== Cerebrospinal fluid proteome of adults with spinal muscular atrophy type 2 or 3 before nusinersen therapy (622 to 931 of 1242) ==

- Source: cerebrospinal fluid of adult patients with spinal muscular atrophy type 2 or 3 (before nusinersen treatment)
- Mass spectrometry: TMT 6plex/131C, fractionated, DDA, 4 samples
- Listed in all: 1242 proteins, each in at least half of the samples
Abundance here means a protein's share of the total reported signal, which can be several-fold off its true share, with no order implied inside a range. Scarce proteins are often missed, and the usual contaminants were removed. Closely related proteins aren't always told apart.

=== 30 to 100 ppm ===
gene,name
ACYP2,Acylphosphatase-2
ADAM23,Disintegrin and metalloproteinase domain-containing protein 23
ADAMTSL2,ADAMTS-like protein 2
ADARB1,Double-stranded RNA-specific editase 1
ADGRB1,Adhesion G protein-coupled receptor B1
ADGRB2,Adhesion G protein-coupled receptor B2
ALDH1A1,Aldehyde dehydrogenase 1A1
ANGPTL2,Angiopoietin-related protein 2
ANGPTL7,Angiopoietin-related protein 7
ANPEP,Aminopeptidase N
ASPH,Aspartyl/asparaginyl beta-hydroxylase
ATP1B1,Sodium/potassium-transporting ATPase subunit beta-1
B3GALNT1,"UDP-GalNAc:beta-1,3-N-acetylgalactosaminyltransferase 1"
B3GNT2,"N-acetyllactosaminide beta-1,3-N-acetylglucosaminyltransferase 2"
BGN,Biglycan
BLMH,Bleomycin hydrolase
CA10,Carbonic anhydrase-related protein 10
CACNA2D2,Voltage-dependent calcium channel subunit alpha-2/delta-2
CANX,Calnexin
CFHR2,Complement factor H-related protein 2
CHAD,Chondroadherin
CHI3L2,Chitinase-3-like protein 2
CHID1,Chitinase domain-containing protein 1
CLIC1,Chloride intracellular channel protein 1
COL4A1,Collagen alpha-1(IV) chain
COL5A1,Collagen alpha-1(V) chain
CPN1,Carboxypeptidase N catalytic chain
CPXM2,Inactive carboxypeptidase-like protein X2
CRABP1,Cellular retinoic acid-binding protein 1
CTHRC1,Collagen triple helix repeat-containing protein 1
CTSA,Lysosomal protective protein
CUTA,Protein CutA
CYCS,Cytochrome c
DNASE2,Deoxyribonuclease-2-alpha
ENPP6,Glycerophosphocholine cholinephosphodiesterase ENPP6
F11,Coagulation factor XI
F13A1,Coagulation factor XIII A chain
FCGR3A,Low affinity immunoglobulin gamma Fc region receptor III-A
GAA,Lysosomal alpha-glucosidase
GALNT1,Polypeptide N-acetylgalactosaminyltransferase 1
GDF11,Growth/differentiation factor 11
GTF2IRD2/GTF2IRD2B,General transcription factor II-I repeat domain-containing protein 2A
HDHD2,Haloacid dehalogenase-like hydrolase domain-containing protein 2
IGF2R,Cation-independent mannose-6-phosphate receptor
IGHV1-18,Immunoglobulin heavy variable 1-18
IGHV3-13,Immunoglobulin heavy variable 3-13
IGHV3-23,Immunoglobulin heavy variable 3-23
IGHV3-35,Probable non-functional immunoglobulin heavy variable 3-35
IGHV3-43,Immunoglobulin heavy variable 3-43
IGHV3-64D,Immunoglobulin heavy variable 3-64D
IGKJ1,Immunoglobulin kappa joining 1
IGKV1-27,Immunoglobulin kappa variable 1-27
IGKV1-33/IGKV1D-33,Immunoglobulin kappa variable 1-33
IGLON5,IgLON family member 5
IGLV1-40,Immunoglobulin lambda variable 1-40
IGLV2-18,Immunoglobulin lambda variable 2-18
IGLV3-25,Immunoglobulin lambda variable 3-25
IGLV3-9,Immunoglobulin lambda variable 3-9
IGLV4-69,Immunoglobulin lambda variable 4-69
IGSF21,Immunoglobulin superfamily member 21
IL1RAP,Interleukin-1 receptor accessory protein
LFNG,"Beta-1,3-N-acetylglucosaminyltransferase lunatic fringe"
LGMN,Legumain
LINGO1,Leucine-rich repeat and immunoglobulin-like domain-containing nogo receptor-interacting protein 1
LRRN1,Leucine-rich repeat neuronal protein 1
MAG,Myelin-associated glycoprotein
MATN2,Matrilin-2
MGAT5,"Alpha-1,6-mannosylglycoprotein 6-beta-N-acetylglucosaminyltransferase A"
MOG,Myelin-oligodendrocyte glycoprotein
NDRG2,Protein NDRG2
NLGN2,Neuroligin-2
NOTCH3,Neurogenic locus notch homolog protein 3
NPEPPS,Puromycin-sensitive aminopeptidase
NPTN,Neuroplastin
NTRK3,NT-3 growth factor receptor
OLFM2,Noelin-2
PCDH7,Protocadherin-7
PCDHGC3,Protocadherin gamma-C3
PCSK9,Proprotein convertase subtilisin/kexin type 9
PGM1,Phosphoglucomutase-1
PGRMC1,Membrane-associated progesterone receptor component 1
PLA2G15,Lysosomal phospholipase A and acyltransferase
PLOD1,"Procollagen-lysine,2-oxoglutarate 5-dioxygenase 1"
PLOD3,Multifunctional procollagen lysine hydroxylase and glycosyltransferase LH3
PLXDC1,Plexin domain-containing protein 1
PLXNB1,Plexin-B1
PODXL2,Podocalyxin-like protein 2
PRDX1,Peroxiredoxin-1
ROBO2,Roundabout homolog 2
RTBDN,Retbindin
SCN4B,Sodium channel regulatory subunit beta-4
SKP1,S-phase kinase-associated protein 1
SORCS3,VPS10 domain-containing receptor SorCS3
SST,Somatostatin
TAFA2,Chemokine-like protein TAFA-2
TGFB2,Transforming growth factor beta-2 proprotein
TNFRSF21,Tumor necrosis factor receptor superfamily member 21
TRH,Pro-thyrotropin-releasing hormone
TYRO3,Tyrosine-protein kinase receptor TYRO3
UBA52/RPS27A/UBB/…,Ubiquitin-ribosomal protein eL40 fusion protein
UNC5C,Netrin receptor UNC5C
VNN1,Pantetheinase
VSTM2B,V-set and transmembrane domain-containing protein 2B
WDR1,WD repeat-containing protein 1
XYLT1,Xylosyltransferase 1
YWHAE,14-3-3 protein epsilon
YWHAG,14-3-3 protein gamma

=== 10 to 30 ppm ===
gene_name,name
A4GALT,Lactosylceramide 4-alpha-galactosyltransferase
ACTA1/ACTC1/ACTG2/…,"Actin, alpha skeletal muscle"
ADAM9,Disintegrin and metalloproteinase domain-containing protein 9
ADAMTS1,A disintegrin and metalloproteinase with thrombospondin motifs 1
ADAMTS8,A disintegrin and metalloproteinase with thrombospondin motifs 8
AKR1B1,Aldo-keto reductase family 1 member B1
ANXA5,Annexin A5
ARMH4,Armadillo-like helical domain-containing protein 4
ARSA,Arylsulfatase A
ATP1A3,Sodium/potassium-transporting ATPase subunit alpha-3
B4GALT1,"Beta-1,4-galactosyltransferase 1"
BCAM,Basal cell adhesion molecule
BMP6,Bone morphogenetic protein 6
BSG,Basigin
C1QTNF1,Complement C1q tumor necrosis factor-related protein 1
C1QTNF4,Complement C1q tumor necrosis factor-related protein 4
CA11,Carbonic anhydrase-related protein 11
CALU,Calumenin
CAMK2A,Calcium/calmodulin-dependent protein kinase type II subunit alpha
CAMK2B,Calcium/calmodulin-dependent protein kinase type II subunit beta
CBLN2,Cerebellin-2
CBR1,Carbonyl reductase [NADPH] 1
CCK,Cholecystokinin
CD248,Endosialin
CD99,CD99 antigen
CD99L2,CD99 antigen-like protein 2
CDH1,Cadherin-1
CDH7,Cadherin-7
CDH9,Cadherin-9
CELSR2,Cadherin EGF LAG seven-pass G-type receptor 2
CFP,Properdin
CKB,Creatine kinase B-type
CLIC4,Chloride intracellular channel protein 4
CLUL1,Clusterin-like protein 1
CNTN5,Contactin-5
CNTNAP5,Contactin-associated protein-like 5
COCH,Cochlin
COL16A1,Collagen alpha-1(XVI) chain
COL4A2,Collagen alpha-2(IV) chain
COMP,Cartilage oligomeric matrix protein
CORO1A,Coronin-1A
CPLX2,Complexin-2
CPM,Carboxypeptidase M
CRELD1,Protein disulfide isomerase CRELD1
CRISP3,Cysteine-rich secretory protein 3
CRYM,Ketimine reductase mu-crystallin
CSF2RA,Granulocyte-macrophage colony-stimulating factor receptor subunit alpha
CXCL12,Stromal cell-derived factor 1
DDAH1,"N(G),N(G)-dimethylarginine dimethylaminohydrolase 1"
DDB1,DNA damage-binding protein 1
DGCR2,Integral membrane protein DGCR2/IDD
DYNLL2,"Dynein light chain 2, cytoplasmic"
EDIL3,EGF-like repeat and discoidin I-like domain-containing protein 3
EFNA3,Ephrin-A3
EFNB1,Ephrin-B1
ENPP5,Ectonucleotide pyrophosphatase/phosphodiesterase family member 5
EPHA6,Ephrin type-A receptor 6
EPHB2,Ephrin type-B receptor 2
ERP44,Endoplasmic reticulum resident protein 44
ESD,S-formylglutathione hydrolase
EXT2,Exostosin-2
FABP5,Fatty acid-binding protein 5
FABP7,"Fatty acid-binding protein, brain"
FAM20B,Glycosaminoglycan xylosylkinase
FAM20C,Extracellular serine/threonine protein kinase FAM20C
FAT1,Protocadherin Fat 1
FCN3,Ficolin-3
FLRT1,Leucine-rich repeat transmembrane protein FLRT1
FOLR1,Folate receptor alpha
FRRS1L,DOMON domain-containing protein FRRS1L
FSTL3,Follistatin-related protein 3
FTL,Ferritin light chain
GALNT18,Polypeptide N-acetylgalactosaminyltransferase 18
GALNT5,Polypeptide N-acetylgalactosaminyltransferase 5
GASK1B,Golgi-associated kinase 1B
GBA1,Lysosomal acid glucosylceramidase
GGCT,Gamma-glutamylcyclotransferase
GLG1,Golgi apparatus protein 1
GLOD4,Glyoxalase domain-containing protein 4
GNAS,Neuroendocrine secretory protein 55
GOLM2,Protein GOLM2
GPI,Glucose-6-phosphate isomerase
GRB2,Growth factor receptor-bound protein 2
GRN,Progranulin
GSR,"Glutathione reductase, mitochondrial"
GSS,Glutathione synthetase
GXYLT1,Glucoside xylosyltransferase 1
HBD,Hemoglobin subunit delta
HLA-A,"HLA class I histocompatibility antigen, A alpha chain"
HMCN1,Hemicentin-1
HSP90AA1,Heat shock protein HSP 90-alpha
HSPA1B/HSPA1A,Heat shock 70 kDa protein 1B
IGHV1-24,Immunoglobulin heavy variable 1-24
IGHV1-3,Immunoglobulin heavy variable 1-3
IGHV3-38,Probable non-functional immunoglobulin heavy variable 3-38
IGHV3-38-3,Probable non-functional immunoglobulin heavy variable 3-38-3
IGHV3-48,Immunoglobulin heavy variable 3-48
IGHV3-53,Immunoglobulin heavy variable 3-53
IGHV3-73,Immunoglobulin heavy variable 3-73
IGKV1-12/IGKV1D-12,Immunoglobulin kappa variable 1-12
IGKV1-13/IGKV1D-13,Immunoglobulin kappa variable 1-13
IGLL1,Immunoglobulin lambda-like polypeptide 1
IGLV3-27,Immunoglobulin lambda variable 3-27
IGLV4-60,Immunoglobulin lambda variable 4-60
IGSF1,Immunoglobulin superfamily member 1
IL6R,Interleukin-6 receptor subunit alpha
INPP5D,"Phosphatidylinositol 3,4,5-trisphosphate 5-phosphatase 1"
ITM2B,Integral membrane protein 2B
LAMA4,Laminin subunit alpha-4
LAMA5,Laminin subunit alpha-5
LAYN,Layilin
LGALS1,Galectin-1
LRP1B,Low-density lipoprotein receptor-related protein 1B
LSR,Lipolysis-stimulated lipoprotein receptor
LY86,Lymphocyte antigen 86
MAN1A2,"Mannosyl-oligosaccharide 1,2-alpha-mannosidase IB"
MAN1B1,"Endoplasmic reticulum mannosyl-oligosaccharide 1,2-alpha-mannosidase"
MAN2B1,Lysosomal alpha-mannosidase
MDGA2,MAM domain-containing glycosylphosphatidylinositol anchor protein 2
MDH2,"Malate dehydrogenase, mitochondrial"
MELTF,Melanotransferrin
MENT,Protein MENT
MERTK,Tyrosine-protein kinase Mer
MIA3,Transport and Golgi organization protein 1 homolog
NDRG4,Protein NDRG4
NDST1,Bifunctional heparan sulfate N-deacetylase/N-sulfotransferase 1
NEU1,Sialidase-1
NOTCH1,Neurogenic locus notch homolog protein 1
NPNT,Nephronectin
NXPH1,Neurexophilin-1
NXPH3,Neurexophilin-3
OLFML1,Olfactomedin-like protein 1
OLFML2A,Olfactomedin-like protein 2A
PAMR1,Inactive serine protease PAMR1
PCDH8,Protocadherin-8
PCMT1,Protein-L-isoaspartate(D-aspartate) O-methyltransferase
PCYOX1,Prenylcysteine oxidase 1
PDGFD,Platelet-derived growth factor D
PDGFRB,Platelet-derived growth factor receptor beta
PDIA4,Protein disulfide-isomerase A4
PEPD,Xaa-Pro dipeptidase
PFN1,Profilin-1
PLXNA1,Plexin-A1
POSTN,Periostin
PPIA,Peptidyl-prolyl cis-trans isomerase A
PPT1,Palmitoyl-protein thioesterase 1
PRAP1,Proline-rich acidic protein 1
PROCR,Endothelial protein C receptor
PTPRK,Receptor-type tyrosine-protein phosphatase kappa
PTPRM,Receptor-type tyrosine-protein phosphatase mu
PZP,Pregnancy zone protein
RCN2,Reticulocalbin-2
RECK,Reversion-inducing cysteine-rich protein with Kazal motifs
S100A9,Protein S100-A9
SDCBP,Syntenin-1
SEMA3C,Semaphorin-3C
SEMA4D,Semaphorin-4D
SERPINB1,Leukocyte elastase inhibitor
SERPINB6,Serpin B6
SGCE,Epsilon-sarcoglycan
SHBG,Sex hormone-binding globulin
SIL1,Nucleotide exchange factor SIL1
SLC38A10,Solute carrier family 38 member 10
SLIT1,Slit homolog 1 protein
SLITRK5,SLIT and NTRK-like protein 5
SMPDL3A,Cyclic GMP-AMP phosphodiesterase SMPDL3A
SPINT1,Kunitz-type protease inhibitor 1
SPON2,Spondin-2
ST6GAL1,"Beta-galactoside alpha-2,6-sialyltransferase 1"
ST6GALNAC1,"Alpha-N-acetylgalactosaminide alpha-2,6-sialyltransferase 1"
ST8SIA5,"Alpha-2,8-sialyltransferase 8E"
STMN1,Stathmin
STX1B,Syntaxin-1B
SYT1,Synaptotagmin-1
TAGLN,Transgelin
TFPI,Tissue factor pathway inhibitor
TFRC,Transferrin receptor protein 1
THBS1,Thrombospondin-1
TIE1,Tyrosine-protein kinase receptor Tie-1
TKT,Transketolase
TMEFF1,Tomoregulin-1
TMEM25,Transmembrane protein 25
TPM3,Tropomyosin alpha-3 chain
UNC5B,Netrin receptor UNC5B
YWHAB,14-3-3 protein beta/alpha
ZP2,Zona pellucida sperm-binding protein 2

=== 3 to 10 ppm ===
gene,name
BST1,ADP-ribosyl cyclase/cyclic ADP-ribose hydrolase 2
CAMK2D,Calcium/calmodulin-dependent protein kinase type II subunit delta
CDH20,Cadherin-20
ENPP4,Bis(5'-adenosyl)-triphosphatase ENPP4
GABARAPL2,Gamma-aminobutyric acid receptor-associated protein-like 2
IGHV3-20,Immunoglobulin heavy variable 3-20
KIAA1549L,UPF0606 protein KIAA1549L
LINGO3,Leucine-rich repeat and immunoglobulin-like domain-containing nogo receptor-interacting protein 3
LTBP3,Latent-transforming growth factor beta-binding protein 3
MFAP2,Microfibrillar-associated protein 2
NCSTN,Nicastrin
NDNF,Protein NDNF
NME2/NME2P1,Nucleoside diphosphate kinase B
PODXL,Podocalyxin
ST8SIA3,"Alpha-N-acetylneuraminate alpha-2,8-sialyltransferase ST8SIA3"
TMSB4X,Thymosin beta-4
UNC5D,Netrin receptor UNC5D